# 26S proteasome regulatory subunit 7 (PSMC2) in Gallus gallus

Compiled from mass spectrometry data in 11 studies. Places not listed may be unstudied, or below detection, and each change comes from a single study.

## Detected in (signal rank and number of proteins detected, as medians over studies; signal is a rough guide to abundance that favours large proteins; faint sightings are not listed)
- DT40 cells [rank 250 of 5100 (2 studies, 160 to 350)]
- midbrain [rank 310 of 5800 (1 study)]
- chondrogenic micromass culture [rank 360 of 5900 (1 study)]
- bursa of Fabricius (Gallus gallus with Reticuloendotheliosis virus) [rank 430 of 5600 (1 study)]
- embryonic fibroblasts [rank 330 of 2300 (1 study)]
- brain [rank 550 of 6300 (1 study)]
- skeletal muscle [rank 320 of 1000 (1 study)]
- liver [rank 680 of 3300 (2 studies, 490 to 870)]
- breast muscle [rank 670 of 1300 (1 study)]

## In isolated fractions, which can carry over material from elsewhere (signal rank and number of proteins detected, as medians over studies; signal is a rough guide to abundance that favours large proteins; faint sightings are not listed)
- DT40 cells, chromatin [rank 630 of 4200 (1 study)]
- pectoralis major muscle, sarcoplasmic reticulum [rank 450 of 1700 (1 study)]